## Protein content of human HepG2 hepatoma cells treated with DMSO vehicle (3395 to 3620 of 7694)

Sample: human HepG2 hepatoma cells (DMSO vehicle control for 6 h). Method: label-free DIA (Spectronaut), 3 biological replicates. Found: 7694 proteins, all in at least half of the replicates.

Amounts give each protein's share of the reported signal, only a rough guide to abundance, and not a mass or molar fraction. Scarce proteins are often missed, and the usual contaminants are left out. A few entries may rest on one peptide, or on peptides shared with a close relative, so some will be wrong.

USP47 (Ubiquitin carboxyl-terminal hydrolase 47): 25 ppm; NUDT16 (U8 snoRNA-decapping enzyme): 25 ppm; LRR1 (Leucine-rich repeat protein 1): 25 ppm; CEACAM7 (Cell adhesion molecule CEACAM7): 25 ppm; UFSP2 (Ufm1-specific protease 2): 25 ppm; ZNF787 (Zinc finger protein 787): 25 ppm; BCKDK (Branched-chain alpha-ketoacid dehydrogenase kinase): 25 ppm; HS1BP3 (HCLS1-binding protein 3): 25 ppm; LLPH (Protein LLP homolog): 25 ppm; NRBP1 (Nuclear receptor-binding protein): 25 ppm; GPN1 (GPN-loop GTPase 1): 25 ppm; SLC12A2 (Solute carrier family 12 member 2): 25 ppm; CWC22 (Pre-mRNA-splicing factor CWC22 homolog): 25 ppm; SDC4 (Syndecan-4): 25 ppm; TMEM87A (Transmembrane protein 87A): 25 ppm; LUZP1 (Leucine zipper protein 1): 25 ppm; CLASP2 (CLIP-associating protein 2): 25 ppm; PPP6R2 (Serine/threonine-protein phosphatase 6 regulatory subunit 2): 25 ppm; CASK (Peripheral plasma membrane protein CASK): 25 ppm; RRP8 (Ribosomal RNA-processing protein 8): 25 ppm; SKIC3 (Superkiller complex protein 3): 25 ppm; HMBS (Porphobilinogen deaminase): 25 ppm; EPDR1 (Mammalian ependymin-related protein 1): 25 ppm; MEAK7 (MTOR-associated protein MEAK7): 25 ppm.
CALCOCO2 (Calcium-binding and coiled-coil domain-containing protein 2): 25 ppm; RARS2 (Probable arginine--tRNA ligase, mitochondrial): 25 ppm; PKP3 (Plakophilin-3): 24 ppm; NMNAT1 (Nicotinamide/nicotinic acid mononucleotide adenylyltransferase 1): 24 ppm; ITCH (E3 ubiquitin-protein ligase Itchy homolog): 24 ppm; DMD (Dystrophin): 24 ppm; TRIM33 (E3 ubiquitin-protein ligase TRIM33): 24 ppm; COMMD2 (COMM domain-containing protein 2): 24 ppm; NEDD4L (E3 ubiquitin-protein ligase NEDD4-like): 24 ppm; CHD7 (Chromodomain-helicase-DNA-binding protein 7): 24 ppm; NOA1 (Nitric oxide-associated protein 1): 24 ppm; SH2B3 (SH2B adapter protein 3): 24 ppm; WAPL (Wings apart-like protein homolog): 24 ppm; REPIN1 (DNA-binding protein REPIN1): 24 ppm; CYRIB (CYFIP-related Rac1 interactor B): 24 ppm; SDF4 (45 kDa calcium-binding protein): 24 ppm; ZC3H4 (Zinc finger CCCH domain-containing protein 4): 24 ppm; SIN3A (Paired amphipathic helix protein Sin3a): 24 ppm; RPP30 (Ribonuclease P protein subunit p30): 24 ppm; DICER1 (Endoribonuclease Dicer): 24 ppm; WDR91 (WD repeat-containing protein 91): 24 ppm; NOL9 (Polynucleotide 5'-hydroxyl-kinase NOL9): 24 ppm; D2HGDH (D-2-hydroxyglutarate dehydrogenase, mitochondrial): 24 ppm; POLR1B (DNA-directed RNA polymerase I subunit RPA2): 24 ppm.
RP2 (Protein XRP2): 24 ppm; DCTN3 (Dynactin subunit 3): 24 ppm; SEPHS2 (Selenide, water dikinase 2): 24 ppm; DQX1 (ATP-dependent RNA helicase homolog DQX1): 24 ppm; THBS1 (Thrombospondin-1): 24 ppm; UHRF2 (E3 ubiquitin-protein ligase UHRF2): 24 ppm; SPAST (Spastin): 24 ppm; SIGMAR1 (Sigma non-opioid intracellular receptor 1): 24 ppm; SEPTIN10 (Septin-10): 24 ppm; SMG1 (Serine/threonine-protein kinase SMG1): 24 ppm; SWAP70 (Switch-associated protein 70): 24 ppm; HAX1 (HCLS1-associated protein X-1): 24 ppm; RBM12B (RNA-binding protein 12B): 24 ppm; ATXN2 (Ataxin-2): 24 ppm; SPATA20 (Spermatogenesis-associated protein 20): 24 ppm; TMEM263 (Transmembrane protein 263): 24 ppm; LARP4B (La-related protein 4B): 24 ppm; CHCHD6 (MICOS complex subunit MIC25): 24 ppm; YRDC (Threonylcarbamoyl-AMP synthase): 24 ppm; SLC5A6 (Sodium-dependent multivitamin transporter): 24 ppm; LIN7C (Protein lin-7 homolog C): 24 ppm; EGLN1 (Egl nine homolog 1): 24 ppm; GNG5 (Guanine nucleotide-binding protein G(I)/G(S)/G(O) subunit gamma-5): 24 ppm; APOOL (MICOS complex subunit MIC27): 24 ppm.
CDC27 (Cell division cycle protein 27 homolog): 24 ppm; CPE (Carboxypeptidase E): 24 ppm; DNAJB6 (DnaJ homolog subfamily B member 6): 24 ppm; FASTKD2 (FAST kinase domain-containing protein 2, mitochondrial): 24 ppm; TBL1XR1 (F-box-like/WD repeat-containing protein TBL1XR1): 24 ppm; HMGCL (Hydroxymethylglutaryl-CoA lyase, mitochondrial): 24 ppm; TDP2 (Tyrosyl-DNA phosphodiesterase 2): 24 ppm; CASP6 (Caspase-6): 24 ppm; TXLNG (Gamma-taxilin): 24 ppm; RCL1 (RNA 3'-terminal phosphate cyclase-like protein): 24 ppm; GOLIM4 (Golgi integral membrane protein 4): 24 ppm; LSG1 (Large subunit GTPase 1 homolog): 24 ppm; PML (Protein PML): 24 ppm; XAB2 (Pre-mRNA-splicing factor SYF1): 24 ppm; ARSA (Arylsulfatase A): 24 ppm; TOX3 (TOX high mobility group box family member 3): 24 ppm; TAP2 (Antigen peptide transporter 2): 24 ppm; FBXO7 (F-box only protein 7): 23 ppm; UEVLD (Ubiquitin-conjugating enzyme E2 variant 3): 23 ppm; RIOK1 (Serine/threonine-protein kinase RIO1): 23 ppm; RRAS2 (Ras-related protein R-Ras2): 23 ppm; RALGAPB (Ral GTPase-activating protein subunit beta): 23 ppm; DHX40 (Probable ATP-dependent RNA helicase DHX40): 23 ppm; PRKCI (Protein kinase C iota type): 23 ppm.
DAP (Death-associated protein 1): 23 ppm; MTMR12 (Myotubularin-related protein 12): 23 ppm; CHD8 (Chromodomain-helicase-DNA-binding protein 8): 23 ppm; TIMP3 (Metalloproteinase inhibitor 3): 23 ppm; SCML2 (Sex comb on midleg-like protein 2): 23 ppm; CD7 (T-cell antigen CD7): 23 ppm; PTPN2 (Tyrosine-protein phosphatase non-receptor type 2): 23 ppm; POP1 (Ribonucleases P/MRP protein subunit POP1): 23 ppm; COG8 (Conserved oligomeric Golgi complex subunit 8): 23 ppm; CCDC9 (Coiled-coil domain-containing protein 9): 23 ppm; POLR1E (DNA-directed RNA polymerase I subunit RPA49): 23 ppm; SPG7 (Mitochondrial inner membrane m-AAA protease component paraplegin): 23 ppm; STK38 (Serine/threonine-protein kinase 38): 23 ppm; SZRD1 (SUZ RNA-binding domain-containing): 23 ppm; LNPEP (Leucyl-cystinyl aminopeptidase): 23 ppm; APOO (MICOS complex subunit MIC26): 23 ppm; EXOC7 (Exocyst complex component 7): 23 ppm; SH3KBP1 (SH3 domain-containing kinase-binding protein 1): 23 ppm; NDUFA3 (NADH dehydrogenase [ubiquinone] 1 alpha subcomplex subunit 3): 23 ppm; TMEM201 (Transmembrane protein 201): 23 ppm; SCAF11 (Protein SCAF11): 23 ppm; RSBN1L (Lysine-specific demethylase RSBN1L): 23 ppm; TAF7 (Transcription initiation factor TFIID subunit 7): 23 ppm; VAMP2 (Vesicle-associated membrane protein 2): 23 ppm.
ENAH (Protein enabled homolog): 23 ppm; PINX1 (PIN2/TERF1-interacting telomerase inhibitor 1): 23 ppm; CPSF4 (Cleavage and polyadenylation specificity factor subunit 4): 23 ppm; BLTP3A (Bridge-like lipid transfer protein family member 3A): 23 ppm; TSEN34 (tRNA-splicing endonuclease subunit Sen34): 23 ppm; NFATC2 (Nuclear factor of activated T-cells, cytoplasmic 2): 23 ppm; ORC2 (Origin recognition complex subunit 2): 23 ppm; SEC23B (Protein transport protein Sec23B): 23 ppm; NRF1 (Nuclear respiratory factor 1): 23 ppm; TLE1 (Transducin-like enhancer protein 1): 23 ppm; MOCS3 (Adenylyltransferase and sulfurtransferase MOCS3): 23 ppm; MCU (Calcium uniporter protein, mitochondrial): 23 ppm; GDAP1 (Ganglioside-induced differentiation-associated protein 1): 23 ppm; RCN2 (Reticulocalbin-2): 23 ppm; SMIM1 (Small integral membrane protein 1): 23 ppm; ATP6V1D (V-type proton ATPase subunit D): 23 ppm; AIP (AH receptor-interacting protein): 23 ppm; DNAJC1 (DnaJ homolog subfamily C member 1): 23 ppm; SMARCE1 (SWI/SNF-related matrix-associated actin-dependent regulator of chromatin subfamily E member 1): 23 ppm; SPHK1 (Sphingosine kinase 1): 23 ppm; TFIP11 (Tuftelin-interacting protein 11): 23 ppm; PMVK (Phosphomevalonate kinase): 23 ppm; GEMIN4 (Gem-associated protein 4): 23 ppm; BRD2 (Bromodomain-containing protein 2): 23 ppm.
FMC1 (Protein FMC1 homolog): 23 ppm; LYPLAL1 (Lysophospholipase-like protein 1): 23 ppm; GEMIN2 (Gem-associated protein 2): 23 ppm; PKN1 (Serine/threonine-protein kinase N1): 23 ppm; IQCG (Dynein regulatory complex protein 9): 23 ppm; CHAF1B (Chromatin assembly factor 1 subunit B): 23 ppm; ABHD16A (Phosphatidylserine lipase ABHD16A): 23 ppm; DNAJB12 (DnaJ homolog subfamily B member 12): 23 ppm; ACAD8 (Isobutyryl-CoA dehydrogenase, mitochondrial): 23 ppm; ELP2 (Elongator complex protein 2): 23 ppm; DDX20 (Probable ATP-dependent RNA helicase DDX20): 23 ppm; MPHOSPH10 (U3 small nucleolar ribonucleoprotein protein MPP10): 23 ppm; OAS3 (2'-5'-oligoadenylate synthase 3): 23 ppm; NUCB1 (Nucleobindin-1): 23 ppm; CWC25 (Pre-mRNA-splicing factor CWC25 homolog): 23 ppm; PIK3C3 (Phosphatidylinositol 3-kinase catalytic subunit type 3): 23 ppm; MBNL3 (Muscleblind-like protein 3): 23 ppm; SLC37A4 (Glucose-6-phosphate exchanger SLC37A4): 23 ppm; MDC1 (Mediator of DNA damage checkpoint protein 1): 23 ppm; TIMM17B (Mitochondrial import inner membrane translocase subunit Tim17-B): 23 ppm; MFN1 (Mitofusin-1): 23 ppm; UBE4A (Ubiquitin conjugation factor E4 A): 23 ppm; GIPC1 (PDZ domain-containing protein GIPC1): 23 ppm; HMGN4 (High mobility group nucleosome-binding domain-containing protein 4): 23 ppm.
PRIM2 (DNA primase large subunit): 23 ppm; COX6A1 (Cytochrome c oxidase subunit 6A1, mitochondrial): 23 ppm; TRMT1 (tRNA (guanine(26)-N(2))-dimethyltransferase): 23 ppm; RCOR3 (REST corepressor 3): 23 ppm; PHRF1 (PHD and RING finger domain-containing protein 1): 23 ppm; BTN2A1 (Butyrophilin subfamily 2 member A1): 22 ppm; CUL5 (Cullin-5): 22 ppm; DYNLT1 (Dynein light chain Tctex-type 1): 22 ppm; GOLGA4 (Golgin subfamily A member 4): 22 ppm; GSK3A (Glycogen synthase kinase-3 alpha): 22 ppm; SNAP23 (Synaptosomal-associated protein 23): 22 ppm; LDHAL6B (L-lactate dehydrogenase A-like 6B): 22 ppm; CMTM7 (CKLF-like MARVEL transmembrane domain-containing protein 7): 22 ppm; SUGP1 (SURP and G-patch domain-containing protein 1): 22 ppm; GOLGA5 (Golgin subfamily A member 5): 22 ppm; NDUFAF4 (NADH dehydrogenase [ubiquinone] 1 alpha subcomplex assembly factor 4): 22 ppm; C8orf33 (UPF0488 protein C8orf33): 22 ppm; COL2A1 (Collagen alpha-1(II) chain): 22 ppm; EMD (Emerin): 22 ppm; FAM91A1 (Protein FAM91A1): 22 ppm; METTL2A (tRNA N(3)-cytidine methyltransferase METTL2A): 22 ppm; TMEM160 (Transmembrane protein 160): 22 ppm; WBP4 (WW domain-binding protein 4): 22 ppm; CRTC1 (CREB-regulated transcription coactivator 1): 22 ppm.
GNAQ (Guanine nucleotide-binding protein G(q) subunit alpha): 22 ppm; PFN3 (Profilin-3): 22 ppm; CCN2 (CCN family member 2): 22 ppm; CDC42EP4 (Cdc42 effector protein 4): 22 ppm; BIRC6 (Dual E2 ubiquitin-conjugating enzyme/E3 ubiquitin-protein ligase BIRC6): 22 ppm; COA7 (Cytochrome c oxidase assembly factor 7): 22 ppm; UTP6 (U3 small nucleolar RNA-associated protein 6 homolog): 22 ppm; EIF2D (Eukaryotic translation initiation factor 2D): 22 ppm; RNF214 (RING finger protein 214): 22 ppm; OTULIN (Ubiquitin thioesterase otulin): 22 ppm; RFT1 (Man(5)GlcNAc(2)-PP-dolichol translocation protein RFT1): 22 ppm; SOWAHC (Ankyrin repeat domain-containing protein SOWAHC): 22 ppm; RWDD4 (RWD domain-containing protein 4): 22 ppm; SDE2 (Splicing regulator SDE2): 22 ppm; PBRM1 (Protein polybromo-1): 22 ppm; PFKFB2 (6-phosphofructo-2-kinase/fructose-2,6-bisphosphatase 2): 22 ppm; UCKL1 (Uridine-cytidine kinase-like 1): 22 ppm; GLMN (Glomulin): 22 ppm; AATF (Protein AATF): 22 ppm; DDX24 (ATP-dependent RNA helicase DDX24): 22 ppm; MT-ND3 (NADH-ubiquinone oxidoreductase chain 3): 22 ppm; NDUFV3 (NADH dehydrogenase [ubiquinone] flavoprotein 3, mitochondrial): 22 ppm; LONP2 (Lon protease homolog 2, peroxisomal): 22 ppm; DBR1 (Lariat debranching enzyme): 22 ppm.
NGEF (Ephexin-1): 22 ppm; KIF1C (Kinesin-like protein KIF1C): 22 ppm; CHMP2B (Charged multivesicular body protein 2b): 22 ppm; DAB2IP (Disabled homolog 2-interacting protein): 22 ppm; CNOT9 (CCR4-NOT transcription complex subunit 9): 22 ppm; UBE2T (Ubiquitin-conjugating enzyme E2 T): 22 ppm; NOC3L (Nucleolar complex protein 3 homolog): 22 ppm; BOLA3 (BolA-like protein 3): 22 ppm; PLPP6 (Polyisoprenoid diphosphate/phosphate phosphohydrolase PLPP6): 22 ppm; PLCB1 (1-phosphatidylinositol 4,5-bisphosphate phosphodiesterase beta-1): 22 ppm.